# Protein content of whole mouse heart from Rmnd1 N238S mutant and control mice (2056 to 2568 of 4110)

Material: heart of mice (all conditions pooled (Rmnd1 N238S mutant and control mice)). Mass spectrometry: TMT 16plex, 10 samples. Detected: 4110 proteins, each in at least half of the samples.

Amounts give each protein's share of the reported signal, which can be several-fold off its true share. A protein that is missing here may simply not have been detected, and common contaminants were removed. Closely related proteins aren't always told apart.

rank	gene	protein	share (ppm)
2056	Rftn1	Raftlin	78
2057	Fsd2	Fibronectin type III and SPRY domain-containing protein 2	78
2058	Snrpd3	Small nuclear ribonucleoprotein Sm D3	78
2059	Psma2	Proteasome subunit alpha type-2	78
2060	Oxsm	3-oxoacyl-[acyl-carrier-protein] synthase, mitochondrial	78
2061	Sec23ip	SEC23-interacting protein	78
2062	Chchd7	Coiled-coil-helix-coiled-coil-helix domain-containing protein 7	78
2063	Tiprl	TIP41-like protein	78
2064	Itih3	Inter-alpha-trypsin inhibitor heavy chain H3	78
2065	Srprb	Signal recognition particle receptor subunit beta	78
2066	Bcs1l	Mitochondrial chaperone BCS1	78
2067	As3mt	Arsenite methyltransferase	78
2068	Stx8	Syntaxin-8	78
2069	Tmem126a	Transmembrane protein 126A	78
2070	Slfn5	Schlafen family member 5	78
2071	Arpc4	Actin-related protein 2/3 complex subunit 4	78
2072	Gpx7	Glutathione peroxidase 7	78
2073	Rpl22	Large ribosomal subunit protein eL22	78
2074	Ampd3	AMP deaminase 3	78
2075	Fbn2	Fibrillin-2	78
2076	Coq4	Ubiquinone biosynthesis protein COQ4 homolog, mitochondrial	77
2077	Iah1	Isoamyl acetate-hydrolyzing esterase 1 homolog	77
2078	Egln1	Egl nine homolog 1	77
2079	Uba6	Ubiquitin-like modifier-activating enzyme 6	77
2080	Pdcd6	Programmed cell death protein 6	77
2081	Cd109	CD109 antigen	77
2082	Capns1/Capns2	Calpain small subunit 1	77
2083	Pip4k2b	Phosphatidylinositol 5-phosphate 4-kinase type-2 beta	77
2084	Q8C3W1	Uncharacterized protein C1orf198 homolog	77
2085	Wfs1	Wolframin	77
2086	Exoc1	Exocyst complex component 1	77
2087	Osbpl8	Oxysterol-binding protein-related protein 8	77
2088	Rragc	Ras-related GTP-binding protein C	77
2089	Faf2	FAS-associated factor 2	77
2090	Smu1	WD40 repeat-containing protein SMU1	77
2091	Dusp3	Dual specificity protein phosphatase 3	77
2092	Rab5a	Ras-related protein Rab-5A	77
2093	Fmo1	Flavin-containing monooxygenase 1	77
2094	Mrpl3	Large ribosomal subunit protein uL3m	77
2095	Pkn1	Serine/threonine-protein kinase N1	77
2096	Ankrd1	Ankyrin repeat domain-containing protein 1	77
2097	Tbcd	Tubulin-specific chaperone D	77
2098	Prorsd1	Prolyl-tRNA synthetase associated domain-containing protein 1	77
2099	Popdc2	Popeye domain-containing protein 2	77
2100	Rbm17	Splicing factor 45	76
2101	Urod	Uroporphyrinogen decarboxylase	76
2102	Fkbp8	Peptidyl-prolyl cis-trans isomerase FKBP8	76
2103	Dbnl	Drebrin-like protein	76
2104	Zranb2	Zinc finger Ran-binding domain-containing protein 2	76
2105	Adh1	Alcohol dehydrogenase 1	76
2106	Eloc	Elongin-C	76
2107	Rab21	Ras-related protein Rab-21	76
2108	Rbm8a	RNA-binding protein 8A	76
2109	Gpaa1	GPI-anchor transamidase component GPAA1	76
2110	Pfdn1	Prefoldin subunit 1	75
2111	Chmp1a	Charged multivesicular body protein 1a	75
2112	Kpna6	Importin subunit alpha-7	75
2113	Mapk14	Mitogen-activated protein kinase 14	75
2114	Pdcd10	Programmed cell death protein 10	75
2115	Atp6v1c1	V-type proton ATPase subunit C 1	75
2116	Prkag1	5'-AMP-activated protein kinase subunit gamma-1	75
2117	Cab39	Calcium-binding protein 39	75
2118	Mrpl46	Large ribosomal subunit protein mL46	75
2119	Ttc38	Tetratricopeptide repeat protein 38	75
2120	Ufd1	Ubiquitin recognition factor in ER-associated degradation protein 1	75
2121	Sf3a3	Splicing factor 3A subunit 3	75
2122	Entpd2	Ectonucleoside triphosphate diphosphohydrolase 2	75
2123	Dcakd	Dephospho-CoA kinase domain-containing protein	75
2124	Pfdn2	Prefoldin subunit 2	74
2125	Ncln	BOS complex subunit NCLN	74
2126	Mrpl41	Large ribosomal subunit protein mL41	74
2127	Nup133	Nuclear pore complex protein Nup133	74
2128	Adrm1	Proteasomal ubiquitin receptor ADRM1	74
2129	Stk38l	Serine/threonine-protein kinase 38-like	74
2130	Emc2	ER membrane protein complex subunit 2	74
2131	Sec61b	Protein transport protein Sec61 subunit beta	74
2132	Arpc5	Actin-related protein 2/3 complex subunit 5	73
2133	Gnpnat1	Glucosamine 6-phosphate N-acetyltransferase	73
2134	Wipi2	WD repeat domain phosphoinositide-interacting protein 2	73
2135	Usp10	Ubiquitin carboxyl-terminal hydrolase 10	73
2136	Papln	Papilin	73
2137	Uba5	Ubiquitin-like modifier-activating enzyme 5	73
2138	Cux1	Protein CASP	73
2139	Arl8b/Arl8a	ADP-ribosylation factor-like protein 8B	73
2140	Tbl2	Transducin beta-like protein 2	73
2141	Akr1b8	Aldose reductase-related protein 2	72
2142	Golga2	Golgin subfamily A member 2	72
2143	Lancl2	LanC-like protein 2	72
2144	Rcn2	Reticulocalbin-2	72
2145	Rpl27a	Large ribosomal subunit protein uL15	72
2146	Wdr5	WD repeat-containing protein 5	72
2147	Atp1b2	Sodium/potassium-transporting ATPase subunit beta-2	72
2148	Rptor	Regulatory-associated protein of mTOR	72
2149	Nt5c3b	7-methylguanosine phosphate-specific 5'-nucleotidase	72
2150	Tcea1	Transcription elongation factor A protein 1	72
2151	Ufc1	Ubiquitin-fold modifier-conjugating enzyme 1	72
2152	Asb2	Ankyrin repeat and SOCS box protein 2	72
2153	Ccdc6	Coiled-coil domain-containing protein 6	71
2154	Glo1	Lactoylglutathione lyase	71
2155	Psme4	Proteasome activator complex subunit 4	71
2156	Cotl1	Coactosin-like protein	71
2157	Atp5f1e	ATP synthase F(1) complex subunit epsilon, mitochondrial	71
2158	Pycr3	Pyrroline-5-carboxylate reductase 3	71
2159	Txnrd3	Thioredoxin reductase 3	71
2160	Pbxip1	Pre-B-cell leukemia transcription factor-interacting protein 1	70
2161	Fxn	Frataxin, mitochondrial	70
2162	Flad1	FAD synthase	70
2163	Ptgfrn	Prostaglandin F2 receptor negative regulator	70
2164	Mrpl9	Large ribosomal subunit protein bL9m	70
2165	Blvrb	Flavin reductase (NADPH)	70
2166	Acta1	Actin, alpha skeletal muscle	70
2167	Mmrn2	Multimerin-2	70
2168	Efhd2	EF-hand domain-containing protein D2	70
2169	Ptpmt1	Phosphatidylglycerophosphatase and protein-tyrosine phosphatase 1	70
2170	Anp32e	Acidic leucine-rich nuclear phosphoprotein 32 family member E	70
2171	Wipi1	WD repeat domain phosphoinositide-interacting protein 1	70
2172	Trmu	Mitochondrial tRNA-specific 2-thiouridylase 1	70
2173	Tnni1	Troponin I, slow skeletal muscle	70
2174	Bax	Apoptosis regulator BAX	70
2175	Ppil1	Peptidyl-prolyl cis-trans isomerase-like 1	70
2176	Slc12a4	Solute carrier family 12 member 4	70
2177	Mesd	LRP chaperone MESD	70
2178	Napg	Gamma-soluble NSF attachment protein	69
2179	Gadd45gip1	Large ribosomal subunit protein mL64	69
2180	Pcolce	Procollagen C-endopeptidase enhancer 1	69
2181	Igf2bp2	Insulin-like growth factor 2 mRNA-binding protein 2	69
2182	Relch	RAB11-binding protein RELCH	69
2183	Optn	Optineurin	69
2184	Bckdk	Branched-chain alpha-ketoacid dehydrogenase kinase	69
2185	Zfyve19	Abscission/NoCut checkpoint regulator	69
2186	Gpc4	Glypican-4	69
2187	Epb42	Protein 4.2	69
2188	Nudt21	Cleavage and polyadenylation specificity factor subunit 5	69
2189	Afap1l1	Actin filament-associated protein 1-like 1	69
2190	Reps1	RalBP1-associated Eps domain-containing protein 1	69
2191	Septin10	Septin-10	69
2192	Cdc23	Cell division cycle protein 23 homolog	69
2193	Dcaf8	DDB1- and CUL4-associated factor 8	68
2194	Dek	Protein DEK	68
2195	Pde1c	Dual specificity calcium/calmodulin-dependent 3',5'-cyclic nucleotide phosphodiesterase 1C	68
2196	Nmt1	Glycylpeptide N-tetradecanoyltransferase 1	68
2197	Fastkd2	FAST kinase domain-containing protein 2, mitochondrial	68
2198	Fetub	Fetuin-B	68
2199	Paip1	Polyadenylate-binding protein-interacting protein 1	68
2200	Ssr1	Translocon-associated protein subunit alpha	68
2201	Dmac2l	ATP synthase subunit s, mitochondrial	68
2202	Cyb5b	Cytochrome b5 type B	68
2203	P4ha1	Prolyl 4-hydroxylase subunit alpha-1	68
2204	Seh1l	Nucleoporin SEH1	68
2205	Hdhd2	Haloacid dehalogenase-like hydrolase domain-containing protein 2	68
2206	B2m	Beta-2-microglobulin	68
2207	Caskin2	Caskin-2	68
2208	Arl3	ADP-ribosylation factor-like protein 3	68
2209	Hbs1l	HBS1-like protein	68
2210	Ivns1abp	Influenza virus NS1A-binding protein homolog	68
2211	Dmpk	Myotonin-protein kinase	68
2212	Ablim3	Actin-binding LIM protein 3	68
2213	Lsm2	U6 snRNA-associated Sm-like protein LSm2	67
2214	Gapvd1	GTPase-activating protein and VPS9 domain-containing protein 1	67
2215	Ighm	Immunoglobulin heavy constant mu	67
2216	Nmi	N-myc-interactor	67
2217	Cyrib	CYFIP-related Rac1 interactor B	67
2218	Stk24	Serine/threonine-protein kinase 24	67
2219	Ttc7b	Tetratricopeptide repeat protein 7B	67
2220	Rbm24/Rbm38	RNA-binding protein 24	67
2221	Rab11fip5	Rab11 family-interacting protein 5	67
2222	Pdlim4	PDZ and LIM domain protein 4	67
2223	Abhd14b	Putative protein-lysine deacylase ABHD14B	67
2224	Kctd12	BTB/POZ domain-containing protein KCTD12	67
2225	H1-4	Histone H1.4	67
2226	Tp53bp1	TP53-binding protein 1	67
2227	Pofut2	GDP-fucose protein O-fucosyltransferase 2	67
2228	Upp1	Uridine phosphorylase 1	67
2229	Arhgdib	Rho GDP-dissociation inhibitor 2	67
2230	Stub1	E3 ubiquitin-protein ligase CHIP	67
2231	Mfap5	Microfibrillar-associated protein 5	67
2232	Pex11b	Peroxisomal membrane protein 11B	67
2233	Ndufaf3	NADH dehydrogenase [ubiquinone] 1 alpha subcomplex assembly factor 3	67
2234	Ppp1r13l	RelA-associated inhibitor	66
2235	Plxna1/Plxna3	Plexin-A1	66
2236	Mtus1	Microtubule-associated tumor suppressor 1 homolog	66
2237	Erap1	Endoplasmic reticulum aminopeptidase 1	66
2238	Ubr3	E3 ubiquitin-protein ligase UBR3	66
2239	Ptpa	Serine/threonine-protein phosphatase 2A activator	66
2240	Khdrbs1	KH domain-containing, RNA-binding, signal transduction-associated protein 1	66
2241	Dazap1	DAZ-associated protein 1	66
2242	Adam10	Disintegrin and metalloproteinase domain-containing protein 10	66
2243	Ankfy1	Rabankyrin-5	66
2244	Fkbp5	Peptidyl-prolyl cis-trans isomerase FKBP5	66
2245	Sephs1	Selenide, water dikinase 1	66
2246	Ranbp1	Ran-specific GTPase-activating protein	66
2247	Hdac2	Histone deacetylase 2	66
2248	Fmo2	Dimethylaniline monooxygenase [N-oxide-forming] 2	65
2249	Q91V76	Ester hydrolase C11orf54 homolog	65
2250	Mrpl40	Large ribosomal subunit protein mL40	65
2251	Denr	Density-regulated protein	65
2252	Farp1	FERM, ARHGEF and pleckstrin domain-containing protein 1	65
2253	Nudt9	ADP-ribose pyrophosphatase, mitochondrial	65
2254	CEFIP	Cardiac-enriched FHL2-interacting protein	65
2255	Cryzl2	Quinone oxidoreductase-like protein 2	65
2256	Tmed10	Transmembrane emp24 domain-containing protein 10	65
2257	Cops7a	COP9 signalosome complex subunit 7a	65
2258	Ddx21	Nucleolar RNA helicase 2	65
2259	Rnf123	E3 ubiquitin-protein ligase RNF123	65
2260	Gmppb	Mannose-1-phosphate guanylyltransferase catalytic subunit beta	65
2261	Cpa3	Mast cell carboxypeptidase A	65
2262	Fto	Alpha-ketoglutarate-dependent dioxygenase FTO	65
2263	Supt6h	Transcription elongation factor SPT6	65
2264	Rala	Ras-related protein Ral-A	64
2265	Arl1	ADP-ribosylation factor-like protein 1	64
2266	Cavin3	Caveolae-associated protein 3	64
2267	Prxl2b	Prostamide/prostaglandin F synthase	64
2268	Cyp4b1	Cytochrome P450 4B1	64
2269	Qrsl1	Glutamyl-tRNA(Gln) amidotransferase subunit A, mitochondrial	64
2270	Ufsp2	Ufm1-specific protease 2	64
2271	Lrrc8c	Volume-regulated anion channel subunit LRRC8C	64
2272	Nos3	Nitric oxide synthase 3	64
2273	Ptgis	Prostacyclin synthase	64
2274	Kpna3	Importin subunit alpha-4	64
2275	Angptl2	Angiopoietin-related protein 2	63
2276	Palm	Paralemmin-1	63
2277	Maoa	Amine oxidase [flavin-containing] A	63
2278	Slc25a1	Tricarboxylate transport protein, mitochondrial	63
2279	Inhca	Inhibitor of carbonic anhydrase	63
2280	Ube2o	(E3-independent) E2 ubiquitin-conjugating enzyme UBE2O	63
2281	Hsd17b12	Very-long-chain 3-oxoacyl-CoA reductase	63
2282	Aamdc	Mth938 domain-containing protein	63
2283	Endog	Endonuclease G, mitochondrial	63
2284	Myl9	Myosin regulatory light polypeptide 9	63
2285	Scyl2	SCY1-like protein 2	63
2286	Stam2	Signal transducing adapter molecule 2	63
2287	Csnk1e	Casein kinase I isoform epsilon	63
2288	Ddx39b	Spliceosome RNA helicase Ddx39b	63
2289	Mlip	Muscular LMNA-interacting protein	63
2290	Tmed9	Transmembrane emp24 domain-containing protein 9	63
2291	Steap3	Metalloreductase STEAP3	62
2292	Hdgfl2	Hepatoma-derived growth factor-related protein 2	62
2293	Usp47	Ubiquitin carboxyl-terminal hydrolase 47	62
2294	Dctn3	Dynactin subunit 3	62
2295	Uqcc1	Ubiquinol-cytochrome c reductase complex assembly factor 1	62
2296	Pnkp	Bifunctional polynucleotide phosphatase/kinase	62
2297	Mybphl	Myosin-binding protein H-like	62
2298	Epm2aip1	EPM2A-interacting protein 1	62
2299	Tmem35a	Novel acetylcholine receptor chaperone	62
2300	Gna13	Guanine nucleotide-binding protein subunit alpha-13	62
2301	Mrpl38	Large ribosomal subunit protein mL38	62
2302	Pnn	Pinin	62
2303	Fyn	Tyrosine-protein kinase Fyn	62
2304	Eif3m	Eukaryotic translation initiation factor 3 subunit M	62
2305	Vps26b	Vacuolar protein sorting-associated protein 26B	62
2306	Kif13a	Kinesin-like protein KIF13A	62
2307	Stk39	STE20/SPS1-related proline-alanine-rich protein kinase	62
2308	Ppp2r5c	Serine/threonine-protein phosphatase 2A 56 kDa regulatory subunit gamma isoform	62
2309	Naa35	N-alpha-acetyltransferase 35, NatC auxiliary subunit	62
2310	Rmnd1	Required for meiotic nuclear division protein 1 homolog	62
2311	Raf1	RAF proto-oncogene serine/threonine-protein kinase	61
2312	Hspa2	Heat shock-related 70 kDa protein 2	61
2313	Uchl3/Uchl4	Ubiquitin carboxyl-terminal hydrolase isozyme L3	61
2314	Nup98	Nuclear pore complex protein Nup98-Nup96	61
2315	Arhgap5	Rho GTPase-activating protein 5	61
2316	Bag5	BAG family molecular chaperone regulator 5	61
2317	Oxa1l	Mitochondrial inner membrane protein OXA1L	61
2318	Mrps34	Small ribosomal subunit protein mS34	61
2319	Sp100/Csprs	Nuclear autoantigen Sp-100	61
2320	Pcid2	PCI domain-containing protein 2	61
2321	Cd93	Complement component C1q receptor	61
2322	Prpf6	Pre-mRNA-processing factor 6	61
2323	Ranbp3	Ran-binding protein 3	61
2324	Lrba	Lipopolysaccharide-responsive and beige-like anchor protein	61
2325	Stx7	Syntaxin-7	61
2326	Ngly1	Peptide-N(4)-(N-acetyl-beta-glucosaminyl)asparagine amidase	61
2327	Metap1	Methionine aminopeptidase 1	61
2328	Ddrgk1	DDRGK domain-containing protein 1	61
2329	Rbm12	RNA-binding protein 12	61
2330	Rpl14	Large ribosomal subunit protein eL14	61
2331	Timm23	Mitochondrial import inner membrane translocase subunit Tim23	61
2332	Col12a1	Collagen alpha-1(XII) chain	61
2333	Carnmt1	Carnosine N-methyltransferase	60
2334	Phpt1	14 kDa phosphohistidine phosphatase	60
2335	Tamm41	Phosphatidate cytidylyltransferase, mitochondrial	60
2336	Hgs	Hepatocyte growth factor-regulated tyrosine kinase substrate	60
2337	Dnajb12	DnaJ homolog subfamily B member 12	60
2338	Rnf214	RING finger protein 214	60
2339	Thoc5	THO complex subunit 5 homolog	60
2340	Osgep	tRNA N6-adenosine threonylcarbamoyltransferase	60
2341	Aldh1a1/Aldh1a7	Aldehyde dehydrogenase 1A1	60
2342	Ilvbl	2-hydroxyacyl-CoA lyase 2	60
2343	Atf1/Creb1	Cyclic AMP-dependent transcription factor ATF-1	60
2344	Gtpbp1	GTP-binding protein 1	60
2345	Colgalt1	Procollagen galactosyltransferase 1	60
2346	Ist1	IST1 homolog	60
2347	Eif4e	Eukaryotic translation initiation factor 4E	60
2348	Ddx18	ATP-dependent RNA helicase DDX18	60
2349	G6pdx/G6pd2	Glucose-6-phosphate 1-dehydrogenase X	60
2350	Gclm	Glutamate--cysteine ligase regulatory subunit	60
2351	Hook1	Protein Hook homolog 1	59
2352	Map4k4	Mitogen-activated protein kinase kinase kinase kinase 4	59
2353	Rps28	Small ribosomal subunit protein eS28	59
2354	Cacybp	Calcyclin-binding protein	59
2355	Oma1	Metalloendopeptidase OMA1, mitochondrial	59
2356	Thyn1	Thymocyte nuclear protein 1	59
2357	Cd2ap	CD2-associated protein	59
2358	P3h1	Prolyl 3-hydroxylase 1	59
2359	Prkca	Protein kinase C alpha type	59
2360	Dnajc16	DnaJ homolog subfamily C member 16	59
2361	Anp32b	Acidic leucine-rich nuclear phosphoprotein 32 family member B	59
2362	Uros	Uroporphyrinogen-III synthase	59
2363	Lima1	LIM domain and actin-binding protein 1	59
2364	Gramd4	GRAM domain-containing protein 4	59
2365	Eral1	GTPase Era, mitochondrial	59
2366	Tmx4	Thioredoxin-related transmembrane protein 4	59
2367	Fbl	rRNA 2'-O-methyltransferase fibrillarin	59
2368	Sec62	Translocation protein SEC62	59
2369	Actr1b	Beta-centractin	59
2370	Clasp2	CLIP-associating protein 2	59
2371	Gnl1	Guanine nucleotide-binding protein-like 1	59
2372	Mrpl4	Large ribosomal subunit protein uL4m	58
2373	Plgrkt	Plasminogen receptor (KT)	58
2374	Ablim2	Actin-binding LIM protein 2	58
2375	Rab5c	Ras-related protein Rab-5C	58
2376	Pspc1	Paraspeckle component 1	58
2377	Nup160	Nuclear pore complex protein Nup160	58
2378	Lyrm4	LYR motif-containing protein 4	58
2379	Sfxn3	Sideroflexin-3	58
2380	Dnajb2	DnaJ homolog subfamily B member 2	58
2381	Exoc5	Exocyst complex component 5	58
2382	Atxn10	Ataxin-10	58
2383	Cdc42ep1	Cdc42 effector protein 1	58
2384	Ddx39a	ATP-dependent RNA helicase DDX39A	58
2385	Rbm3	RNA-binding protein 3	58
2386	Rcn3	Reticulocalbin-3	58
2387	Plvap	Plasmalemma vesicle-associated protein	58
2388	Them4	Acyl-coenzyme A thioesterase THEM4	58
2389	Fkbp2	Peptidyl-prolyl cis-trans isomerase FKBP2	58
2390	Txnrd1	Thioredoxin reductase 1, cytoplasmic	58
2391	Maip1	m-AAA protease-interacting protein 1, mitochondrial	58
2392	Mrpl49	Large ribosomal subunit protein mL49	58
2393	Lsm6	U6 snRNA-associated Sm-like protein LSm6	58
2394	Inpp1	Inositol polyphosphate 1-phosphatase	57
2395	Agfg1	Arf-GAP domain and FG repeat-containing protein 1	57
2396	Dpp9	Dipeptidyl peptidase 9	57
2397	Plcg1	1-phosphatidylinositol 4,5-bisphosphate phosphodiesterase gamma-1	57
2398	Nop58	Nucleolar protein 58	57
2399	Rab9a	Ras-related protein Rab-9A	57
2400	Usp4	Ubiquitin carboxyl-terminal hydrolase 4	57
2401	Ttll12	Tubulin--tyrosine ligase-like protein 12	57
2402	Etfrf1	Electron transfer flavoprotein regulatory factor 1	57
2403	Echdc2	Enoyl-CoA hydratase domain-containing protein 2, mitochondrial	57
2404	Enpp3	Ectonucleotide pyrophosphatase/phosphodiesterase family member 3	57
2405	Q6PIU9	Uncharacterized protein FLJ45252 homolog	57
2406	Ipo9	Importin-9	57
2407	Mlf1	Myeloid leukemia factor 1	57
2408	Mtrex	Exosome RNA helicase MTR4	56
2409	Gbp2	Guanylate-binding protein 2	56
2410	Elp1	Elongator complex protein 1	56
2411	Triobp	TRIO and F-actin-binding protein	56
2412	Larp4	La-related protein 4	56
2413	Dis3	Exosome complex exonuclease RRP44	56
2414	Txndc12	Thioredoxin domain-containing protein 12	56
2415	Rbm20	RNA-binding protein 20	56
2416	Myo9b	Unconventional myosin-IXb	56
2417	Pars2	Probable proline--tRNA ligase, mitochondrial	56
2418	Mat2b	Methionine adenosyltransferase 2 subunit beta	56
2419	Sbf1	Myotubularin-related protein 5	56
2420	Apom	Apolipoprotein M	56
2421	Hmga1	High mobility group protein HMG-I/HMG-Y	56
2422	Sdhaf2	Succinate dehydrogenase assembly factor 2, mitochondrial	56
2423	Preb	Guanine nucleotide-exchange factor SEC12	56
2424	Gbe1	1,4-alpha-glucan-branching enzyme	56
2425	Setd3	Actin-histidine N-methyltransferase	56
2426	Thnsl2	Threonine synthase-like 2	56
2427	Cdk5rap3	CDK5 regulatory subunit-associated protein 3	55
2428	Prpf3	U4/U6 small nuclear ribonucleoprotein Prp3	55
2429	Snap91	Clathrin coat assembly protein AP180	55
2430	Mrpl55	Large ribosomal subunit protein mL55	55
2431	Bche	Cholinesterase	55
2432	Lsm14a	Protein LSM14 homolog A	55
2433	Ccdc93	Coiled-coil domain-containing protein 93	55
2434	Armc10	Armadillo repeat-containing protein 10	55
2435	Golph3	Golgi phosphoprotein 3	55
2436	Dock1	Dedicator of cytokinesis protein 1	55
2437	Srsf2	Serine/arginine-rich splicing factor 2	55
2438	Hacd3	Very-long-chain (3R)-3-hydroxyacyl-CoA dehydratase 3	55
2439	Naa10/Naa11	N-alpha-acetyltransferase 10	55
2440	Tomm40l	Mitochondrial import receptor subunit TOM40B	55
2441	Nek9	Serine/threonine-protein kinase Nek9	55
2442	Rtn1	Reticulon-1	55
2443	F11r	Junctional adhesion molecule A	55
2444	Ap3m1	AP-3 complex subunit mu-1	55
2445	Sun1	SUN domain-containing protein 1	55
2446	Tgfb1i1	Transforming growth factor beta-1-induced transcript 1 protein	54
2447	Pin4	Peptidyl-prolyl cis-trans isomerase NIMA-interacting 4	54
2448	Pkn2	Serine/threonine-protein kinase N2	54
2449	Trappc3	Trafficking protein particle complex subunit 3	54
2450	Nt5c	5'(3')-deoxyribonucleotidase, cytosolic type	54
2451	Vta1	Vacuolar protein sorting-associated protein VTA1 homolog	54
2452	Arih1	E3 ubiquitin-protein ligase ARIH1	54
2453	Nppa	Natriuretic peptides A	54
2454	Ctsz	Cathepsin Z	54
2455	Bak1	Bcl-2 homologous antagonist/killer	54
2456	H2-K1/H2-D1	H-2 class I histocompatibility antigen, K-B alpha chain	54
2457	Hint3	Adenosine 5'-monophosphoramidase HINT3	54
2458	Echdc1	Ethylmalonyl-CoA decarboxylase	54
2459	L3hypdh	Trans-L-3-hydroxyproline dehydratase	54
2460	Get3	ATPase GET3	54
2461	Dnajc28	DnaJ homolog subfamily C member 28	54
2462	Atp11a	Phospholipid-transporting ATPase IH	54
2463	Tax1bp1	Tax1-binding protein 1 homolog	54
2464	Tbl1xr1	F-box-like/WD repeat-containing protein TBL1XR1	54
2465	Eif4e2	Eukaryotic translation initiation factor 4E type 2	54
2466	Cbx5	Chromobox protein homolog 5	54
2467	Kif1b/Kif1a	Kinesin-like protein KIF1B	54
2468	Syap1	Synapse-associated protein 1	54
2469	Plod3	Multifunctional procollagen lysine hydroxylase and glycosyltransferase LH3	54
2470	Slc27a4	Long-chain fatty acid transport protein 4	54
2471	Pptc7	Protein phosphatase PTC7 homolog	54
2472	Nudt3	Diphosphoinositol polyphosphate phosphohydrolase 1	54
2473	Efr3a	Protein EFR3 homolog A	53
2474	Niban2	Protein Niban 2	53
2475	Fam120c	Constitutive coactivator of PPAR-gamma-like protein 2	53
2476	Fbln2	Fibulin-2	53
2477	Sub1	Activated RNA polymerase II transcriptional coactivator p15	53
2478	Usp25	Ubiquitin carboxyl-terminal hydrolase 25	53
2479	Akap8l	A-kinase anchor protein 8-like	53
2480	Abracl	Costars family protein ABRACL	53
2481	Rtn2	Reticulon-2	53
2482	Ralgapa1	Ral GTPase-activating protein subunit alpha-1	53
2483	Enah	Protein enabled homolog	53
2484	Vldlr	Very low-density lipoprotein receptor	52
2485	Mrpl53	Large ribosomal subunit protein mL53	52
2486	Cstf2t	Cleavage stimulation factor subunit 2 tau variant	52
2487	Larp4b	La-related protein 4B	52
2488	Nt5c2	Cytosolic purine 5'-nucleotidase	52
2489	Ubqln4	Ubiquilin-4	52
2490	RtcA	RNA 3'-terminal phosphate cyclase	52
2491	Pcnt	Pericentrin	52
2492	Tmed1	Transmembrane emp24 domain-containing protein 1	52
2493	Lsm8	U6 snRNA-associated Sm-like protein LSm8	52
2494	Zfr	Zinc finger RNA-binding protein	52
2495	Pef1	Peflin	52
2496	Pdk4	[Pyruvate dehydrogenase (acetyl-transferring)] kinase isozyme 4, mitochondrial	52
2497	Phkb	Phosphorylase b kinase regulatory subunit beta	52
2498	Snrnp40	U5 small nuclear ribonucleoprotein 40 kDa protein	52
2499	Atp6v1h	V-type proton ATPase subunit H	51
2500	Erlec1	Endoplasmic reticulum lectin 1	51
2501	Tuba8	Tubulin alpha-8 chain	51
2502	Bnip3	BCL2/adenovirus E1B 19 kDa protein-interacting protein 3	51
2503	Scamp2	Secretory carrier-associated membrane protein 2	51
2504	Capg	Macrophage-capping protein	51
2505	Mtor	Serine/threonine-protein kinase mTOR	51
2506	Chp1	Calcineurin B homologous protein 1	51
2507	Prpf31	U4/U6 small nuclear ribonucleoprotein Prp31	51
2508	Bri3bp	BRI3-binding protein	51
2509	Sntb2	Beta-2-syntrophin	51
2510	ABI1	Abl interactor 1	51
2511	Hdac6	Protein deacetylase HDAC6	51
2512	Ube4a	Ubiquitin conjugation factor E4 A	51
2513	Paox	Peroxisomal N(1)-acetyl-spermine/spermidine oxidase	51
2514	Rab3gap2	Rab3 GTPase-activating protein non-catalytic subunit	51
2515	Mtrfr	Mitochondrial translation release factor in rescue	51
2516	Sh3glb2	Endophilin-B2	51
2517	Sult1a1	Sulfotransferase 1A1	51
2518	Eif1	Eukaryotic translation initiation factor 1	51
2519	Hspa12a	Heat shock 70 kDa protein 12A	51
2520	Ube2l6	Ubiquitin/ISG15-conjugating enzyme E2 L6	51
2521	Plekha2	Pleckstrin homology domain-containing family A member 2	50
2522	Rab3gap1	Rab3 GTPase-activating protein catalytic subunit	50
2523	Smpd1	Sphingomyelin phosphodiesterase	50
2524	Nipsnap3b	Protein NipSnap homolog 3B	50
2525	Syne2	Nesprin-2	50
2526	Papss1	Bifunctional 3'-phosphoadenosine 5'-phosphosulfate synthase 1	50
2527	Stmn1	Stathmin	50
2528	Psmd8	26S proteasome non-ATPase regulatory subunit 8	50
2529	Col1a2	Collagen alpha-2(I) chain	50
2530	Plscr3	Phospholipid scramblase 3	50
2531	Cpeb3	Cytoplasmic polyadenylation element-binding protein 3	50
2532	Trim3	Tripartite motif-containing protein 3	50
2533	Efl1	Elongation factor-like GTPase 1	50
2534	Stx4	Syntaxin-4	50
2535	Zc3h18	Zinc finger CCCH domain-containing protein 18	49
2536	Trappc13	Trafficking protein particle complex subunit 13	49
2537	Bin1/Amph	Myc box-dependent-interacting protein 1	49
2538	Hip1	Huntingtin-interacting protein 1	49
2539	Cc2d1b	Coiled-coil and C2 domain-containing protein 1B	49
2540	Acy3	N-acyl-aromatic-L-amino acid amidohydrolase (carboxylate-forming)	49
2541	Ppp6c	Serine/threonine-protein phosphatase 6 catalytic subunit	49
2542	Steap4	Metalloreductase STEAP4	49
2543	Pdcd5	Programmed cell death protein 5	49
2544	Sms	Spermine synthase	49
2545	Bcap29	B-cell receptor-associated protein 29	49
2546	Rpl21	Large ribosomal subunit protein eL21	49
2547	Rae1	mRNA export factor	49
2548	Snx27	Sorting nexin-27	49
2549	Cirbp	Cold-inducible RNA-binding protein	49
2550	Rpusd4	Pseudouridylate synthase RPUSD4, mitochondrial	49
2551	Ago1	Protein argonaute-1	49
2552	Slain2	SLAIN motif-containing protein 2	49
2553	Nras	GTPase NRas	48
2554	Pam16	Mitochondrial import inner membrane translocase subunit TIM16	48
2555	Fstl1	Follistatin-related protein 1	48
2556	Bpnt1	3'(2'),5'-bisphosphate nucleotidase 1	48
2557	Cps1	Carbamoyl-phosphate synthase [ammonia], mitochondrial	48
2558	Nudt7	Peroxisomal coenzyme A diphosphatase NUDT7	48
2559	Rcc2	Protein RCC2	48
2560	H6pd	GDH/6PGL endoplasmic bifunctional protein	48
2561	Cog1	Conserved oligomeric Golgi complex subunit 1	48
2562	Eif2b1	Translation initiation factor eIF2B subunit alpha	48
2563	S100a6	Protein S100-A6	48
2564	Exoc7	Exocyst complex component 7	48
2565	Phyhd1	Phytanoyl-CoA dioxygenase domain-containing protein 1	48
2566	Gpr107	Protein GPR107	48
2567	Twf1	Twinfilin-1	48
2568	Cstf2	Cleavage stimulation factor subunit 2	48